## PA14_54540 – Tripartite tricarboxylate transporter substrate binding protein in Pseudomonas aeruginosa

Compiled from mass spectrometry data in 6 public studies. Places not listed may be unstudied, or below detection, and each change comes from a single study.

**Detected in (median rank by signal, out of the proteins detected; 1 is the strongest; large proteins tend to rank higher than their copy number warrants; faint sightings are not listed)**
cultured cells	rank 1100 of 2700 (5 studies, 720 to 1600)

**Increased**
Pseudomonas aeruginosa PA14 liquid cultures | 6 h vs 1 h of growth | 4.1x (n=4)
Pseudomonas aeruginosa PA14 liquid cultures | 10 h vs 1 h of growth | 2.6x (n=4)

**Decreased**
Pseudomonas aeruginosa UCBPP-PA14 cells in MOPS minimal medium | nutrient-replete growth vs 48 h nitrogen starvation | 2.7x (n=4)